SEPTIN3 Neuronal-specific septin-3 in Macaca mulatta

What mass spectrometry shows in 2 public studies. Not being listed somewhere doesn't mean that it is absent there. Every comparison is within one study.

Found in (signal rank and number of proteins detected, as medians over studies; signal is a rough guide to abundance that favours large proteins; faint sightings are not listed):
• superior temporal gyrus; rank 330 of 6000 (1 study)
• hippocampus; rank 340 of 5800 (1 study)
• hypothalamus; rank 480 of 6100 (1 study)
• entorhinal cortex; rank 300 of 1300 (1 study)
• dorsolateral prefrontal cortex; rank 340 of 1100 (1 study)
• primary visual cortex; rank 430 of 1200 (1 study)
• pituitary gland; rank 3200 of 7200 (1 study)
• cecum; rank 4100 of 6500 (1 study)